**PG O-16:1_16:0**

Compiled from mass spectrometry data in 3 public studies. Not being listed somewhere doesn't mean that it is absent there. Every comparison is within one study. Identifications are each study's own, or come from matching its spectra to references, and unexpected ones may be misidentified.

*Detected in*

- stool (Homo sapiens)  1 study
- A549 cells (Homo sapiens with Rickettsia parkeri)  1 study
- feces (Mus musculus)  1 study

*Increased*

- human A549 cells; Rickettsia parkeri infection (4 days) vs mock-infected: quantified only in R. parkeri infected (n=5)